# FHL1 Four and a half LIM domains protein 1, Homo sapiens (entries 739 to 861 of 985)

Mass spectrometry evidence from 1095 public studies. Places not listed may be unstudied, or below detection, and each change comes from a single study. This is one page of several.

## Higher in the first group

* subarachnoid hemorrhage vs control, in cerebrospinal fluid from human patients: 2.1× (n=4)
* cortical organoids (IDMA medium) vs undifferentiated iPSCs, in 10-week cortical organoids differentiated from human induced pluripotent stem cells vs human induced pluripotent stem cells (UCLiOO017-A-1 line): 14× (n=3)
* cortical organoids (BrainPhys medium) vs undifferentiated iPSCs, in 10-week cortical organoids differentiated from human induced pluripotent stem cells vs human induced pluripotent stem cells (UCLiOO017-A-1 line): 6.4× (n=3)
* Torin vs DMSO, in cultured human cells (FamC set): 1.4× (n=4)
* 14 days of differentiation (PBS) vs undifferentiated, in human neural stem cells differentiated in culture for 14 days vs human neural stem cells in culture: 1.6× (n=3)
* 30 days of differentiation vs undifferentiated stem cells, in human neocortex-derived neuroepithelial stem cell cultures: 3.2× (n=3)
* 60 days of differentiation vs undifferentiated stem cells, in human neocortex-derived neuroepithelial stem cell cultures: 3.6× (n=3)
* 90 days of differentiation vs undifferentiated stem cells, in human neocortex-derived neuroepithelial stem cell cultures: 3.5× (n=3)
* 120 days of differentiation vs undifferentiated stem cells, in human neocortex-derived neuroepithelial stem cell cultures: 4.4× (n=2)
* rosiglitazone vs solvent control, in adipocytes differentiated in culture from stromal vascular fraction cells of human subcutaneous adipose tissue: 4.4× (n=7)
* embryoid bodies vs iPSCs, in embryoid bodies differentiated from human hi12 iPSCs vs human hi12 induced pluripotent stem cells: 2.9× (n=3)
* embryoid body differentiation vs undifferentiated stem cells, in embryoid bodies differentiated from human H9 embryonic stem cells vs human H9 embryonic stem cells: 1.9× (n=3)
* Barrett's esophagus vs normal esophagus, in esophageal biopsies from humans: 3.8× (n=5)
* doxycycline-induced EWSR1-FLI1 knockdown vs untreated, in human EW-1 Ewing sarcoma cells with doxycycline-inducible EWSR1-FLI1 shRNA: 3× (n=3)
* doxycycline-induced EWSR1-FLI1 knockdown vs untreated, in human EW-22 Ewing sarcoma cells with doxycycline-inducible EWSR1-FLI1 shRNA: 2.2× (n=3)
* doxycycline-induced EWSR1-FLI1 knockdown vs untreated, in human EW-7 Ewing sarcoma cells with doxycycline-inducible EWSR1-FLI1 shRNA: 2× (n=3)
* STIL vs FOXJ1-negative epithelium, in laser-microdissected epithelial cells from human fallopian tube lesions and high-grade serous carcinoma: 2.1× (n=8)
* 5 µM FRB44 vs untreated, in patient-derived GNS166 glioma stem cells cultured as adherent neural stem cell cultures: 1.7× (n=4)
* IFNγ vs untreated, in human HAP1 wild-type cells: 1.6× (n=3)
* gefitinib-resistant HCC827/GR vs parental HCC827, in human HCC827 lung adenocarcinoma cells: 4.4× (n=3)
* MRPS27 knockout vs wild type, in human HEK293 cells: 4.1× (n=4)
* MRPS31 knockout vs wild type, in human HEK293 cells: 3.1× (n=4)
* chronic heat stress 39 °C for 4 days vs 37 °C, Hsp90α knockout, in human HEK293T cells: 1.7× (n=3)
* TSPAN2 overexpression vs CD63 overexpression, in extracellular vesicles from human HEK-293T cells: 1.6× (n=3)
* NDUFB10 knockout vs wild type, in human HEK293T cells: 1.6× (n=3)
* LYSET knockout vs wild type, in lysosomes purified from human HEK293T cells: 2.4× (n=3)
* testosterone, follistatin and myokine cocktail combined vs untreated, in human embryonic stem cell-derived skeletal muscle myotubes (GENEA016 line) differentiated in culture: 3.4× (n=3)
* follistatin vs untreated, in human embryonic stem cell-derived skeletal muscle myotubes (GENEA016 line) differentiated in culture: 3.8× (n=3)
* PSTK knockout vs wild type, in human HT-1080 cells: 1.9× (n=5)
* PSTK knockout vs wild type, both treated with BSO, in human HT-1080 cells: 2× (n=5)
* PHD2 and GSTP1 double knockout vs control, in human HT29 colorectal cancer cells: 3.8× (n=3)
* ionizing radiation-induced senescence vs proliferating cells, in human hTERT RPE-1 retinal pigment epithelial cells: 2.2× (n=4)
* serum starvation (0.01% FBS, 1 day) vs complete medium, in proliferative early-passage human IMR90 lung fibroblasts: 2× (n=3)
* Ngn2-induced neurons (18 days) vs hiPSCs, in human hiPSC-derived Ngn2-induced neurons vs human hiPSCs: 4.3× (n=2)
* differentiation time point 10 vs time point 1, in human iPSC-derived NGN2-induced glutamatergic neurons: 2.2× (n=2)
* day 1 vs day 0 of neuronal differentiation, in H9 human embryonic stem cells differentiating into induced neurons by NGN2 induction: 1.7× (n=2)
* day 2 vs day 0 of neuronal differentiation, in H9 human embryonic stem cells differentiating into induced neurons by NGN2 induction: 2.2× (n=2)
* day 4 vs day 0 of neuronal differentiation, in H9 human embryonic stem cells differentiating into induced neurons by NGN2 induction: 1.7× (n=2)
* day 6 vs day 0 of neuronal differentiation, in H9 human embryonic stem cells differentiating into induced neurons by NGN2 induction: 1.4× (n=2); this study has 3 more such comparisons
* day 7 of neuronal induction vs undifferentiated iPSCs, in human iPSC-derived cells carrying doxycycline-inducible NGN2, cultured feeder-free: 5.6× (n=3)
* day 14 of neuronal induction vs undifferentiated iPSCs, in human iPSC-derived cells carrying doxycycline-inducible NGN2, cultured feeder-free: 4.7× (n=3)
* pro-fibrotic conditions (no bFGF, higher seeding density) vs control (bFGF), in decellularized extracellular matrix deposited by iPSC-derived cardiac fibroblasts: 4.4× (n=3)
* day 60 vs day 5 of maturation, wild type, in human iPSC-derived cardiomyocytes: 11× (n=3)
* day 60 vs day 5 of maturation, cTnC D65A mutant, in human iPSC-derived cardiomyocytes: 18× (n=3)
* iPSC-derived endothelial cells (day 21) vs undifferentiated iPSCs, in human iPSC-derived endothelial cells vs human induced pluripotent stem cells: 3.9× (n=3)
* day 7 of neuronal differentiation vs undifferentiated iPSCs, in human KOLF2.1J iPSCs differentiated into neurons in culture: 4.7× (n=5)
* day 10 of neuronal differentiation vs undifferentiated iPSCs, in human KOLF2.1J iPSCs differentiated into neurons in culture: 6.3× (n=5)
* day 14 of neuronal differentiation vs undifferentiated iPSCs, in human KOLF2.1J iPSCs differentiated into neurons in culture: 5.1× (n=5)
* day 21 of neuronal differentiation vs undifferentiated iPSCs, in human KOLF2.1J iPSCs differentiated into neurons in culture: 3.4× (n=5)
* day 28 of neuronal differentiation vs undifferentiated iPSCs, in human KOLF2.1J iPSCs differentiated into neurons in culture: 2.5× (n=5)
* day 1 vs day 0 of doxycycline-induced NGN3 differentiation, in human NGN3-inducible iPSC-derived neurons (NGN3m line) differentiated in culture: 1.7× (n=3)
* day 3 vs day 0 of doxycycline-induced NGN3 differentiation, in human NGN3-inducible iPSC-derived neurons (NGN3m line) differentiated in culture: 3.4× (n=3)
* day 5 vs day 0 of doxycycline-induced NGN3 differentiation, in human NGN3-inducible iPSC-derived neurons (NGN3m line) differentiated in culture: 1.7× (n=3)
* imatinib-resistant ImR vs parental K562, both drug-free, in human K562 chronic myeloid leukemia cells and their imatinib-resistant derivative ImR: 3.3× (n=4)
* day 34 vs day 22 of differentiation, in kidney organoids differentiated from human induced pluripotent stem cells: 3.3× (n=3)
* differentiation day 3 (72 h) vs proliferating myoblasts (day -1), in immortalized human KM155C25 skeletal muscle satellite cells: 1.5× (n=3)
* differentiation day 4 (96 h) vs proliferating myoblasts (day -1), in immortalized human KM155C25 skeletal muscle satellite cells: 2× (n=3)
* aortic valve stenosis vs mitral valve regurgitation, in left ventricular myocardial tissue of human adults: 1.7× (n=17)
* day 15 of differentiation vs day 0, wild type, in human LUHMES cells differentiated towards neurons in culture: 7.3× (n=3)
* doxycycline-induced EWSR1-FLI1 knockdown vs untreated, in human MHH-ES-1 Ewing sarcoma cells with doxycycline-inducible EWSR1-FLI1 shRNA: 4.4× (n=3)
* TA shRNA knockdown vs wild type (10 days), in human MKL-1 Merkel cell carcinoma cells: 1.6× (n=3)
* IGF1 supplementation vs none, day 5 of differentiation, in primary human myotubes differentiated in culture from skeletal muscle myoblasts in serum-free medium: 1.6× (n=4)
* day 10 vs day 1 of differentiation, without IGF1, in primary human myotubes differentiated in culture from skeletal muscle myoblasts in serum-free medium: 2.3× (n=4)
* day 10 vs day 1 of differentiation, with IGF1, in primary human myotubes differentiated in culture from skeletal muscle myoblasts in serum-free medium: 3.6× (n=4)
* RMC-7977 (168 h) vs DMSO, in human PANC-1 pancreatic cancer cells: 1.9× (n=3)
* PC3 prostate cancer cells vs benign RWPE-1 cells, both in MEM, in human PC3 prostate cancer cells vs human RWPE-1 benign prostate epithelial cells: 7.6× (n=3)
* doxycycline-induced EWSR1-FLI1 knockdown vs untreated, in human POE Ewing sarcoma cells with doxycycline-inducible EWSR1-FLI1 shRNA: 1.5× (n=3)
* day 3 vs day 0 of neuronal induction, 2D culture, in human ReNcell neural stem cells differentiated into neurons: 2.9× (n=2)
* day 8 vs day 0 of neuronal induction, 2D culture, in human ReNcell neural stem cells differentiated into neurons: 5.7× (n=2)
* day 18 vs day 0 of neuronal induction, 2D culture, in human ReNcell neural stem cells differentiated into neurons: 4.9× (n=2)
* day 3 vs day 0 of neuronal induction, 3D culture, in human ReNcell neural stem cells differentiated into neurons: 2.4× (n=2); this study has 2 more such comparisons
* HFrEF without right ventricular dysfunction vs non-failing donor hearts, in right ventricular myocardium of human hearts: 3.2× (n=10)
* HFrEF with right ventricular dysfunction vs non-failing donor hearts, in right ventricular myocardium of human hearts: 3.2× (n=10)
* palbociclib alone (enlarged) vs palbociclib plus Torin1 for 6 days, in human RPE1 cells arrested in G1 with palbociclib: 1.5× (n=3)
* rosiglitazone vs DMSO (8 days), in in vitro differentiated human SGBS adipocytes: 2.6× (n=3)
* 10 µM TBBPS vs DMSO (8 days), in in vitro differentiated human SGBS adipocytes: 1.5× (n=4)
* 500 nM decitabine vs untreated, in human SKOV3-IP1 ovarian cancer cells: 1.9× (n=3)
* leiomyosarcoma vs undifferentiated pleomorphic sarcoma, in formalin-fixed paraffin-embedded soft tissue sarcoma tumours from patients: 2.5× (n=10)
* 4 days vs 0 min of differentiation, in human pluripotent stem cells differentiating into cerebral organoids: 1.5× (n=4)
* 8 days vs 0 min of differentiation, in human pluripotent stem cells differentiating into cerebral organoids: 1.7× (n=4)
* DOT1L inhibitor plus EZH2 inhibitor vs DMSO, in human SU-DHL-6 diffuse large B cell lymphoma cells: 1.5× (n=4)
* MZ1-resistant vs parental, in human SUM159 breast cancer cells: 34× (n=4)
* acidic pH 6.4 vs pH 7.4, both in hypoxia, in human SW1222 colorectal cancer cells: 2.3× (n=3)
* semantic dementia vs non-demented controls, in laser-microdissected grey matter of temporal cortex from human post-mortem brain: 2.3× (n=22)
* early-onset Alzheimer's disease vs age-matched cognitively unimpaired younger controls, in post-mortem middle temporal lobe grey matter from human donors: 2.7× (n=11)
* late-onset Alzheimer's disease vs age-matched cognitively unimpaired older controls, in post-mortem middle temporal lobe grey matter from human donors: 1.9× (n=31)
* PMA-differentiated M0 macrophages vs undifferentiated THP-1 monocytes, in PMA-differentiated human THP-1 macrophages vs human THP-1 cells: 3.3× (n=3)
* DON plus prostratin vs untreated, in human U937 promonocytic cells: 1.3× (n=3)
* severe obesity vs non-obese controls, in visceral abdominal adipose tissue of adults: 1.6× (n=16)
* TA shRNA knockdown vs no knockdown, both with doxycycline for 9 days, in human WaGa Merkel cell carcinoma cells: 3.6× (n=3)
* MS chronic inactive lesion vs control white matter, in laser-microdissected formalin-fixed post-mortem human brain tissue: 2.9× (n=3)

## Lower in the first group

* 6 Gy irradiation (48 h) vs untreated, in PBRM1 knockout cells, in human 1BR3-hTERT immortalized fibroblasts: 1.5× (n=2)
* 22Rv1 prostate cancer cells vs benign RWPE-1 cells, both in MEM, in human 22Rv1 prostate cancer cells vs human RWPE-1 benign prostate epithelial cells: quantified only in RWPE-1 MEM (n=3)
* dBET6-resistant vs parental, in human A1847 ovarian cancer cells: 1.8× (n=4)
* thalidomide-degrader-resistant vs parental, in human A1847 ovarian cancer cells: 2× (n=4)
* riboflavin-deficient vs 1 µM riboflavin medium, 144 h, in human A375 melanoma cells: 1.8× (n=5)
* CR-1-31-B (10 nM, 36 h) vs DMSO, in human A375 melanoma cells: 1.7× (n=4)
* BRAF-inhibitor-resistant A375R vs parental A375, both DMSO-treated, in BRAF-inhibitor-resistant human A375R melanoma cells selected with PLX4032 vs human A375 melanoma cells: 5.6× (n=4)
* adrenocortical tumour vs normal adrenal tissue, in adrenal gland tissue from children: 5.4× (n=32)
* Crohn's disease affected area vs control, in ascending colon biopsies from pediatric patients: 1.5× (n=32)
* SARS-CoV-2 infection vs mock, in primary human brain astrocytes cultured from healthy cortical tissue: 1.4× (n=3)
* HIV-1 and SARS-CoV-2 co-infection vs mock, in primary human brain astrocytes cultured from healthy cortical tissue: 1.6× (n=3)
* EBV infection (2 days) vs uninfected, in primary B cells isolated from human peripheral blood and cultured: 1.4× (n=3)
* EBV infection (4 days) vs uninfected, in primary B cells isolated from human peripheral blood and cultured: 1.6× (n=3)
* EBV infection (7 days) vs uninfected, in primary B cells isolated from human peripheral blood and cultured: 1.4× (n=3)
* EBV infection (28 days) vs uninfected, in primary B cells isolated from human peripheral blood and cultured: 2.3× (n=3)
* active MSC-EV preparations vs platelet lysate EV control, in extracellular vesicles from conditioned medium of human bone marrow mesenchymal stromal cells vs extracellular vesicles prepared from unconditioned platelet lysate-supplemented culture medium: 1.6× (n=3)
* complicated lesion vs atheromatous plaque, in human carotid artery tissue: quantified only in Atheroma (n=5)
* schizophrenia patient-derived vs healthy control-derived, in cerebral organoids (35-40 days in vitro) differentiated from human induced pluripotent stem cells: 1.6× (n=8)
* 12 h after BCR stimulation vs before stimulation, in primary chronic lymphocytic leukemia B cells from peripheral blood of patients, cultured ex vivo: 1.8× (n=6)
* 48 h after BCR stimulation vs before stimulation, in primary chronic lymphocytic leukemia B cells from peripheral blood of patients, cultured ex vivo: 2.2× (n=6)
* 96 h after BCR stimulation vs before stimulation, in primary chronic lymphocytic leukemia B cells from peripheral blood of patients, cultured ex vivo: 4× (n=6)
* colon tumour vs non-tumour mucosa, in extracellular vesicles isolated from the interstitium of human colon tissue: 3.9× (n=10)
* primary colorectal cancer tumour vs normal colon tissue, in formalin-fixed paraffin-embedded tissue from colorectal cancer patients: 5.2× (n=16)
* primary colorectal carcinoma vs normal adjacent mucosa, in colon tissue of patients with metastatic colorectal cancer: 12× (n=4)
* colorectal cancer tumor vs adjacent normal tissue, in colon tissue from colorectal cancer patients: 2.7× (n=45)
* colorectal adenocarcinoma vs matched benign colonic mucosa, in colorectal adenocarcinoma tissue of colorectal cancer patients vs colonic mucosa of colorectal cancer patients: 3.8× (n=15)
* 1% O2 vs 20% O2 for 7 days, in primary human coronary artery endothelial cells cultured for 7 days: 1.5× (n=5)
* FBL knockdown vs scrambled control, 48 h, in cultured human cells: 1.3× (n=3)
* FBL knockdown vs scrambled control, 96 h, in cultured human cells: 1.7× (n=3)
* embryoid body differentiation vs undifferentiated stem cells, in embryoid bodies differentiated from human HS980 embryonic stem cells vs human HS980 embryonic stem cells: 1.9× (n=3)
* DRESS vs healthy skin, in pan-cytokeratin-positive keratinocytes laser-microdissected from FFPE skin biopsies of people: 2.3× (n=5)
* neoplastic parenchyma vs histologically healthy acinar parenchyma, in microdissected parenchymal regions of pancreas from pancreatic ductal adenocarcinoma patients: 1.6× (n=9)